**SM 31:1;O2**

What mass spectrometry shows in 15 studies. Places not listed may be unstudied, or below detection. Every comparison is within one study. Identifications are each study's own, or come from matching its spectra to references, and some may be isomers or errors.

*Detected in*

- blood plasma (Homo sapiens); 1 study
- subcutaneous adipose tissue (Homo sapiens); 1 study
- visceral adipose tissue (Homo sapiens); 1 study
- 22Rv1 cells (Homo sapiens); 1 study
- superior frontal grey matter (Homo sapiens); 1 study
- superior frontal white matter (Homo sapiens); 1 study
- superior parietal grey matter (Homo sapiens); 1 study
- superior parietal white matter (Homo sapiens); 1 study
- A375 cells (Homo sapiens); 1 study
- aortic valve (Homo sapiens); 1 study
- MIA PaCa-2 cells (Homo sapiens); 1 study
- blood (Homo sapiens); 1 study
- white adipose tissue (Homo sapiens); 1 study
- ear skin (Mus musculus); 1 study
- blood plasma (Mus musculus); 1 study
- lung (Mus musculus); 1 study
- bone marrow-derived macrophages (Mus musculus); 1 study

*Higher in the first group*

- tricuspid aortic valve tissue from female patients with fibro-calcific aortic valve disease; fibrotic vs mildly diseased section: 2.5× (n=6)
- tricuspid aortic valve tissue from female patients with fibro-calcific aortic valve disease; calcific vs mildly diseased section: 3.4× (n=6)
- tricuspid aortic valve tissue from male patients with fibro-calcific aortic valve disease; calcific vs mildly diseased section: 2× (n=8)
- bicuspid aortic valve tissue from female patients with fibro-calcific aortic valve disease; calcific vs mildly diseased section: 3× (n=4)
- bicuspid aortic valve tissue from male patients with fibro-calcific aortic valve disease; calcific vs mildly diseased section: 2.4× (n=4)
- plasma of female mice with experimental autoimmune encephalomyelitis; lauric acid-rich diet vs normal chow, both with vehicle: 11× (n=9)
- blood plasma of B16F10 melanoma-bearing C57BL/6 mice; low vs high oleic acid diet, both with vehicle: 3.8× (n=6)